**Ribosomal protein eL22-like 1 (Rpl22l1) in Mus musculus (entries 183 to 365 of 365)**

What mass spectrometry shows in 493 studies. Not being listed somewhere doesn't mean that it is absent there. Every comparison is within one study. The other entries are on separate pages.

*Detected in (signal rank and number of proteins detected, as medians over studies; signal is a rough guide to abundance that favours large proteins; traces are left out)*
  calvaria — #2400 of 4600 (1 study)
  Y1 cells — #2100 of 3400 (1 study)
  colon epithelial cells — #3000 of 6800 (3 studies, 1400 to 4400)
  hippocampal neurons — #3100 of 7300 (2 studies, 2500 to 3700)
  podocytes — #3200 of 7400 (1 study)
  primary hepatocytes — #2600 of 4900 (2 studies, 2300 to 2900)
  submandibular gland — #2300 of 3900 (1 study)
  testis — #3300 of 7800 (4 studies, 780 to 4900)
  MIN6 cells — #3400 of 8300 (1 study)
  thoracic aorta — #3400 of 7900 (1 study)
  primary neurons — #3700 of 9200 (1 study)
  activated CD4+ T cells — #2600 of 4600 (2 studies, 2500 to 2700)
  lung — #3100 of 6500 (10 studies, middle half 2200 to 4100)
  C2C12 cells — #3000 of 6100 (2 studies, 1500 to 4600)
  neural retina — #3100 of 6200 (2 studies)
  ventral tegmental area — #2300 of 3200 (1 study)
  large intestine — #3500 of 7300 (1 study)
  embryo head — #3500 of 7400 (1 study)
  gonadal white adipocytes — #3600 of 7600 (1 study)
  alveolar type 2 cells — #2600 of 3700 (1 study)
  prefrontal cortex — #3300 of 6200 (3 studies, 2900 to 4200)
  frontal cortex — #3100 of 5400 (2 studies, 2200 to 4000)
  kidney — #3400 of 6700 (9 studies, middle half 2300 to 3900)
  B cells — #3300 of 6000 (3 studies, 1100 to 4700)
  retina — #2900 of 4600 (4 studies, 2700 to 3100)
  sublingual gland — #2700 of 3900 (1 study)
  lung fibroblasts — #3600 of 7100 (1 study)
  hippocampus — #3300 of 5900 (16 studies, middle half 2400 to 3800)
  lymph node T cells — #3600 of 7000 (1 study)
  microglia — #3800 of 7400 (3 studies, 520 to 6200)
  striatum — #3500 of 6100 (4 studies, 2700 to 4400)
  cortical neurons (Mus musculus with West Nile virus) — #3200 of 4800 (1 study)
  brown adipose tissue — #3700 of 6100 (3 studies, 2300 to 4200)
  blood myeloid cells — #3700 of 6000 (1 study)
  cortical astrocytes — #3900 of 6500 (1 study)
  round spermatids — #4000 of 7000 (1 study)
  MutuDC cells — #4000 of 6400 (1 study)
  adipose tissue — #4200 of 6500 (1 study)
  diaphragm — #4100 of 6100 (1 study)
  brain endothelial cells — #4200 of 6400 (2 studies, 3400 to 5000)
  hepatoma cells — #5100 of 8600 (1 study)
  thalamus — #5300 of 8800 (1 study)
  forebrain — #5100 of 7600 (1 study)

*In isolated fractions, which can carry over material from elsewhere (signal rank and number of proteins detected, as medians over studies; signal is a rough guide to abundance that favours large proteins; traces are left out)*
  stem cells, chromatin — #200 of 4300 (1 study)
  neocortex, polysomes — #140 of 2000 (1 study)
  iKras PDAC cells, RNA-bound proteins (OOPS interface) — #200 of 2200 (1 study)
  neocortex, 80S ribosomes — #220 of 2200 (1 study)
  J774 macrophages, light membranes — #270 of 3100 (1 study)
  B16-F10 cells, protein aggregates — #220 of 1400 (1 study)
  brain, RNA-bound proteins (XRNAX) — #170 of 670 (1 study)
  embryonic tissues, ribosomes — #170 of 570 (1 study)
  liver, nuclear extract — #600 of 6500 (1 study)
  pluripotent stem cells, chromatin — #610 of 5600 (1 study)
  embryonic stem cells, nucleus — #560 of 4200 (3 studies, 340 to 750)
  pancreas, soluble fraction — #610 of 4000 (1 study)
  MC3T3-E1 cells, matrix vesicles — #410 of 1600 (1 study)
  macrophages, ribosomes — #390 of 1400 (1 study)
  kidney, nuclear extract — #940 of 7200 (1 study)
  small intestinal epithelial cells, cytosol — #800 of 4900 (1 study)
  embryonic stem cells, mitotic chromosomes — #650 of 3100 (1 study)
  RAW264.7 cells, phagosomes — #620 of 2800 (1 study)
  hepatic stellate cells, cytosol — #690 of 3100 (1 study)
  embryonic stem cells, cytosol — #810 of 3300 (1 study)
  frontal cortex, synaptosomes — #770 of 3000 (1 study)
  bone marrow, cytoplasm — #1300 of 7300 (1 study)
  iKras PDAC cells, OOPS organic phase — #810 of 2800 (1 study)
  small intestinal epithelial cells, membranes — #1300 of 6400 (1 study)
  inferior colliculus, synaptosome-enriched P2 fraction — #1200 of 4700 (1 study)
  lung, nuclear extract — #1800 of 7400 (1 study)
  cerebral cortex, cytosol — #2200 of 8200 (1 study)
  bone marrow, membranes — #2500 of 8500 (1 study)

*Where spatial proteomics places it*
  60s ribosomal subunit — E14TG2a cells
  60S ribosome — E14TG2a cells

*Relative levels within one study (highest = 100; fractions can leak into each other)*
  thymus 100, spleen 48
  blastocyst 100, morula 38, 8-cell embryo 25, MII oocytes 21, down to late 2-cell embryo 9
  BV-2 cells 100, cultured microglia 19, microglia 7
  liver 100, brain 57, kidney 41
  bone marrow 100, spleen 79, stomach 65, large intestine 65, down to subcutaneous white adipose tissue 14
  paw skin 100, dorsal root ganglion 60, dorsal spinal cord 34, sciatic nerve 8

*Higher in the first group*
  8-cell embryo vs 4-cell embryo — mouse oocytes and preimplantation embryos — 2.2x (n=3)
  activated vs naive — primary B cells from mouse lymph nodes — 4.4x (n=3)
  LPS and IL-4 (24 h) vs naive — CD19+ B cells sorted from lymph nodes of adult C57BL/6 mice — 4.8x (n=3)
  anti-CD40 (40 h) vs naive — B cells purified from lymph nodes of adult C57BL/6 mice — 3.1x (n=3)
  anti-CD40 + IL-4 (40 h) vs naive — B cells purified from lymph nodes of adult C57BL/6 mice — 5.7x (n=3)
  anti-IgM (40 h) vs naive — B cells purified from lymph nodes of adult C57BL/6 mice — 8.3x (n=3)
  anti-IgM + anti-CD40 (40 h) vs naive — B cells purified from lymph nodes of adult C57BL/6 mice — 8.8x (n=3); this study has 2 more such comparisons
  CPT1 inhibitor vs none, both under mTOR inhibitor for 5 days — single pre-implantation mouse embryos — 1.8x (n=4)
  Compound 27 Elovl1 inhibitor (5 days) vs vehicle — cytoplasmic fraction of bone marrow cells from INR leukemic mice co-cultured with bone marrow endothelial cells — 1.5x (n=3)
  leukemia with heterozygous mutant IL7R vs control pro/pre-B cells — sorted CD45-intermediate B220-intermediate IgM-negative pro- and pre-B cell precursors from bone marrow of mice — 2.1x (n=3)
  24 h anti-CD3/CD28 activation vs resting, wild type — naive CD4 T cells sorted from lymph nodes of mice — 3.6x (n=3)
  CD3/CD28 activation for 48 h vs non-stimulated, empty vector — primary CD4+ T cells from mice transduced with an empty vector — 1.6x (n=4)
  NAE1 knockout vs wild type — activated CD8+ T cells from mice — 1.9x (n=4)
  CD3/CD28 stimulation for 48 h vs not stimulated, Foxk1 knockout — CD8+ T cells from wild-type mice — 3.3x (n=4)
  wild-type C. rodentium-attached cells (6 dpi) vs uninfected — EpCAM+ colonic epithelial cells sorted from distal colon of C57BL/6 mice — 2.3x (n=3)
  CRM12 C. rodentium-attached cells (6 dpi) vs uninfected — EpCAM+ colonic epithelial cells sorted from distal colon of C57BL/6 mice — 2.1x (n=3)
  day 3 vs day 0 of reprogramming, wild-type — mouse embryonic fibroblasts and early iPSC colonies during reprogramming with Yamanaka factors — 2.6x (n=3)
  24 h of epiblast-like cell induction vs untreated — mouse embryonic stem cells (E14TG2a) differentiated towards epiblast-like cells — 1.8x (n=4)
  serum/LIF steady state vs 2iL ground state — mouse E14Tg2a embryonic stem cells — 1.7x (n=3)
  2iL to serum/LIF for 3 days vs 2iL — mouse E14Tg2a embryonic stem cells — 1.9x (n=3)
  CHIR99021 only (PD0325901 withdrawn) for 1 day vs 2iL — mouse E14Tg2a embryonic stem cells — 1.6x (n=3)
  epiblast-like cells (48 h differentiation) vs naive embryonic stem cells, both wild type — epiblast-like cells differentiated for 48 h from mouse J1 embryonic stem cells vs naive mouse J1 embryonic stem cells cultured in 2i/LIF — 2.2x (n=3)
  8 weeks high-fat diet vs 8 weeks regular chow — epididymal visceral white adipose tissue of mice — 4.6x (n=5)
  4 weeks high-fat diet then 4 weeks chow vs 8 weeks regular chow — epididymal visceral white adipose tissue of mice — 3.3x (n=5)
  48 h vs 0 h — mouse embryonic stem cell-derived gastruloids — 1.8x (n=3)
  96 h vs 0 h — mouse embryonic stem cell-derived gastruloids — 1.5x (n=3)
  120 h vs 0 h — mouse embryonic stem cell-derived gastruloids — 1.7x (n=3)
  wild-type Citrobacter rodentium infection vs uninfected — intestinal epithelial cells isolated from the colon of mice — 1.5x (n=2)
  DEN-induced tumor vs saline-treated liver — mitochondria isolated from liver of adult C3H/HeJ mice — 3.1x (n=8)
  DEN-induced tumor vs nontumor tissue of DEN-treated mice — mitochondria isolated from liver of adult C3H/HeJ mice — 2.6x (n=9)
  Apc/Smad4 intestinal cancer cachexia vs wild-type littermates, females — liver of C57BL/6N-background mice — 1.7x (n=2)
  Apc/Smad4 intestinal cancer cachexia vs wild-type littermates, males — liver of C57BL/6N-background mice — 1.5x (n=2)
  SEKI melanoma xenograft cachexia vs tumour-free controls, females — liver of BALB/c nude mice — 1.4x (n=2)
  CCl4 vs olive oil control — liver of male C57BL/6 mice — 2x (n=3)
  liver-specific Lonp1 knockout vs wild type — liver of mice — 2.6x (n=3)
  cold (5 °C) vs thermoneutral (30 °C), 3 weeks — liver of male C57BL/6J mice — 1.6x (n=8)
  partial hepatectomy vs control — liver of mice — 1.9x (n=7)
  bleomycin (21 days) vs PBS, in wild type — lung of adult C57BL/6J mice — 1.4x (n=3)
  24 h activation with anti-CD3/CD28 vs resting, young mice — naive CD4+ T cells purified from spleens of mice — 2.2x (n=3)
  valinomycin vs vehicle — mouse NIH-3T3 fibroblasts — 2.1x (n=3)
  cycloheximide vs control — mouse NIH/3T3 fibroblasts — 2.6x (n=4)
  spared nerve injury vs sham surgery, 14 days after — sciatic nerve of 4-week-old male mice — 1.7x (n=6)
  early pachytene vs zygotene spermatocytes — sorted male germ cells from mouse testis — 2.1x (n=3)
  activated (CD11a-positive) vs control (CD11a-negative) CD4+ T cells, in wild-type mice — flow-sorted splenic CD4+ T cells from Plasmodium chabaudi-infected mice at day 6 of infection — 1.7x (n=3)
  IL-1β and IL-23 (psoriatic) vs IL-7 alone (homeostatic) — in vitro-expanded IL-17-producing γδ T cells from mouse lymph nodes — 1.6x (n=12)

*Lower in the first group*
  trametinib plus nintedanib (7 days) vs untreated — secreted proteins in concentrated culture supernatant of mouse 9091 pancreatic cancer cells — quantified only in 9091 control (n=3)
  rapamycin vs no rapamycin, both with anti-IgM + anti-CD40 + IL-4 — primary B cells from mouse lymph nodes, activated in culture — 2.3x (n=3)
  quizartinib (24 h) vs untreated — mouse Ba/F3 cells expressing FLT3-ITD with the insertion in the juxtamembrane domain — 1.8x (n=4)
  quizartinib (24 h) vs untreated — mouse Ba/F3 cells expressing FLT3-ITD with the insertion in the tyrosine kinase domain — 2.6x (n=4)
  methyl beta-cyclodextrin (6 h) vs vehicle — membrane fraction of bone marrow cells from INR leukemic mice cultured ex vivo — 1.7x (n=3)
  4 weeks vs 1 week of age — brain of C57BL/6J mice — 1.5x (n=9)
  Zbed6 knockout vs wild type — C2C12 mouse myoblast cells — 2.1x
  PD184352 (2 uM) vs no inhibitor, both GP33-stimulated for 24 h — CD8 T cells sorted from lymph nodes of P14 TCR-transgenic mice after in vitro peptide stimulation — 1.5x (n=3)
  DSS-induced colitis vs healthy control — colon of adult C57BL/6 mice — 1.5x (n=2)
  Beng50 vs untreated, wild-type cells — cultured mouse cells with wild-type ZNG1 — 3.9x (n=4)
  oxaliplatin (50 uM, 48 h) vs vehicle — cultured dorsal root ganglion explants of adult wild-type mice — 1.5x (n=4)
  oxaliplatin (25 uM, 48 h) vs vehicle — cultured dorsal root ganglion explants of adult wild-type mice — 1.5x (n=4)
  CYLD-deficient vs wild-type, day 3 of reprogramming — mouse embryonic fibroblasts and early iPSC colonies during reprogramming with Yamanaka factors — 1.5x (n=3)
  Lonp1 siRNA knockdown (48 h) vs non-targeting siRNA — immortalized mouse embryonic fibroblasts — 1.6x (n=3)
  Clpp knockout plus Lonp1 knockdown vs control — immortalized mouse embryonic fibroblasts — 2.3x (n=3)
  50 nM rapamycin (40 h) vs DMSO in control cells — mouse EPP2 pancreatic cancer cells with doxycycline-induced Cas9 — 1.7x (n=5)
  50 nM rapamycin (40 h) vs DMSO in Ctu1 knockout cells — mouse EPP2 pancreatic cancer cells with doxycycline-induced Cas9 — 1.8x (n=5)
  50 nM rapamycin (40 h) vs DMSO in Elp3 knockout cells — mouse EPP2 pancreatic cancer cells with doxycycline-induced Cas9 — 1.9x (n=5)
  day 4 neutrophils vs day 0 progenitors, control cells — neutrophils differentiated from mouse Hoxb8 cells for 4 days vs mouse Hoxb8 cell-derived progenitors, before differentiation — 4.4x (n=3)
  4 weeks vs 1 week of age — kidney of C57BL/6J mice — 3.6x (n=10)
  NPLC0393 vs no NPLC0393, both with CCl4 — liver of male C57BL/6 mice — 1.6x (n=3)
  Western diet with sugar water vs low-fat control diet — liver of adult male B6129SF1/J mice — 3.9x (n=10)
  high-fat diet vs normal chow diet — liver of mice — 1.6x (n=8)
  low arginine vs normal arginine medium, both with GCN2iB — mouse MBEC4 brain microvascular endothelial cells — 1.5x (n=3)
  day 21 vs day 7 of osteogenic differentiation — matrix vesicles isolated from extracellular matrix of MC3T3-E1 mouse osteoblast cultures — 3.2x (n=3)
  Ndufs4 knockout vs non-targeting control — allograft tumors of mouse melanoma cells grown in C57BL/6 mice — 3.5x (n=4)
  tirapazamine-resistant subline (kept in 5 µM tirapazamine) vs parental line — mouse MH22a hepatoma cells — 1.3x (n=3)
  E15.5 vs E14 — neocortex lysate of CD-1 mice — 2.9x (n=3)
  valinomycin with oleic acid vs valinomycin alone — mouse NIH-3T3 fibroblasts — quantified only in Valinomycin (n=3)
  beta-cell Vps41 knockout vs floxed control — pancreatic islets of female mice — 2x (n=3)
  beta-cell Atg7 knockout vs littermate control — islets of Langerhans from young adult mice — 2.4x (n=3)
  14-week-old vs 4-week-old females — sciatic nerve of C57BL/6J mice — 2.3x (n=3)
  4 weeks vs 1 week of age — spleen of C57BL/6J mice — 1.7x (n=10)
  8 weeks vs 4 weeks of age — spleen of C57BL/6J mice — 1.8x (n=10)

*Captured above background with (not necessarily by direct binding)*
  UV cross-linked vs non-cross-linked, wild type — RNA-bound peptides from brain cells of 12-week-old wild-type and R6/2 Huntington's disease model mice — quantified only in WT UV (n=5)
  UV cross-linked vs non-cross-linked, R6/2 model — RNA-bound peptides from brain cells of 12-week-old wild-type and R6/2 Huntington's disease model mice — quantified only in HD UV (n=5)
  HDAC1-FLAG pull-down vs control pull-down — anti-FLAG pull-downs from mouse embryonic fibroblasts — 2.1x (n=4)
  tagged Ago2 pull-down vs untagged control — anti-FLAG immunoprecipitates from mouse embryonic stem cells — 2.1x (n=3)
  EU-labelled vs no-EU control, 0 h of NANOG degradation — EU-RNA click-chemistry pull-downs from mouse embryonic stem cells — quantified only in EU 0 h (n=3)
  EU-labelled vs no-EU control, 2 h of NANOG degradation — EU-RNA click-chemistry pull-downs from mouse embryonic stem cells — quantified only in EU 2 h (n=3)
  EU-labelled vs no-EU control, 6 h of NANOG degradation — EU-RNA click-chemistry pull-downs from mouse embryonic stem cells — quantified only in EU 6 h (n=3)
  KLF5 antibody pull-down vs IgG control — anti-KLF5 and control IgG immunoprecipitations from mouse E14 embryonic stem cells — quantified only in ESC KLF5 (n=3)

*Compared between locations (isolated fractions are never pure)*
  brain capillary fraction vs whole brain lysate — Mus musculus — 1.5x higher (n=4)
  isolated brain endothelial cells vs full brain tissue — Mus musculus — 2.1x lower (n=4)
  dorsal spinal cord vs dorsal root ganglia — Mus musculus — 1.7x lower (n=6)
  kidney vs brain — Mus musculus — 1.4x lower (n=2)
  kidney vs liver, ZT4 — Mus musculus nuclear extract — 1.8x lower (n=3)
  kidney vs liver, ZT7 — Mus musculus nuclear extract — 3.3x lower (n=3)
  kidney vs liver, ZT10 — Mus musculus nuclear extract — 3.2x lower (n=3)
  liver vs brain — Mus musculus — 1.7x higher (n=2)
  lung vs liver, ZT7 — Mus musculus nuclear extract — 6.2x lower (n=3)
  lung vs liver, ZT10 — Mus musculus nuclear extract — 3.8x lower (n=3)
  nucleus vs cytosol — mouse neural stem cells — 1.9x lower (n=4)
  preCFU-E vs preMegE, both wild type — Mus musculus — 2.1x higher (n=3)
  exosomes vs parental cell lysate — Mus musculus T-cell blasts — 7.5x lower (n=3)
  CD8+ vs CD4+ T-cell blast lysate — Mus musculus T-cell blasts — 2x higher (n=3)
  thymus vs spleen — Mus musculus — 1.8x higher (n=3)

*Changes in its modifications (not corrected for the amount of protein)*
  S118 phosphorylation (Q9D7S7): EPO vs untreated, wild-type JAK2 — mouse Ba/F3 pro-B cells expressing JAK2 — 1.7x higher (n=4)
  S118 phosphorylation (Q9D7S7): 450 mOsm/l medium vs 350 mOsm/l control, both at 37 °C — quiescent primary lung fibroblasts from mice, grown to confluence in culture — 1.3x lower (n=2)